Candida albicans Carbohydrate metabolism regulator TYE7 (TYE7)

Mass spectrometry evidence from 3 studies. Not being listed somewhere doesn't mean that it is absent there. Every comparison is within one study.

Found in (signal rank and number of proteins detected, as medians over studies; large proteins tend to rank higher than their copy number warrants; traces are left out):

cultured cells; no. 1800 of 3600 (3 studies, 1500 to 2000)

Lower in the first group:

gid5 deletion vs wild type [Candida albicans cells]: 2.7x (n=3)
gid4 deletion vs wild type, 60 min copper stress [Candida albicans cells]: 1.7x (n=2)
15 min copper stress vs before copper, wild type [Candida albicans cells]: 4.9x (n=3)
60 min copper stress vs before copper, wild type [Candida albicans cells]: 3.9x (n=2)